== VIT_18s0001g09460 – Snakin-1, Vitis vinifera ==

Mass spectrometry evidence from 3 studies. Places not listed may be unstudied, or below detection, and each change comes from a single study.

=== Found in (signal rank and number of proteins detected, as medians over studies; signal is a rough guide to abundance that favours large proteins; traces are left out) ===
  leaf petiole (Vitis vinifera with Grapevine red blotch virus)  no. 400 of 4000 (1 study)
  leaf petiole  no. 420 of 3900 (1 study)
  berry skin (Vitis vinifera with Vitis berlandieri with Vitis riparia)  no. 440 of 1000 (1 study)
  berry mesocarp  no. 600 of 1400 (1 study)

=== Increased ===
  veraison vs pre-veraison, in berry mesocarp of Niagara Rosada grapevine: 3.4× (n=3)
  post-veraison vs pre-veraison, in berry mesocarp of Niagara Rosada grapevine: 2.2× (n=3)

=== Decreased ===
  post-veraison vs veraison, in berry mesocarp of Niagara Rosada grapevine: 1.5× (n=3)